Title: Kansl1l, KAT8 regulatory NSL complex subunit 1-like protein in Mus musculus

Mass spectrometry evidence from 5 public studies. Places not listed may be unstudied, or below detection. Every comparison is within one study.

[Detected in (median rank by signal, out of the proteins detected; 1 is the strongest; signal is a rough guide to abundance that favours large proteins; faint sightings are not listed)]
- NIH-3T3 cells; no. 3600 of 5700 (1 study)
- thymus; no. 5300 of 8000 (1 study)

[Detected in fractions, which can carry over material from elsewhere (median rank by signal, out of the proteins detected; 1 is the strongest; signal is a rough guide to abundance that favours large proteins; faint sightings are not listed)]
- pachytene/diplotene/diakinesis spermatocytes, chromatin; no. 190 of 2000 (1 study)

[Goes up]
- early pachytene vs zygotene spermatocytes [sorted male germ cells from mouse testis]: 1.8x (n=3)

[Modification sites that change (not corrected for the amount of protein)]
- S466 phosphorylation (Q5DTI6): Fgfr2 lacking exon 18 vs full-length Fgfr2 [mouse NMuMG mammary epithelial cells stably expressing the indicated construct]: quantified only in Fgfr2-FL (n=4)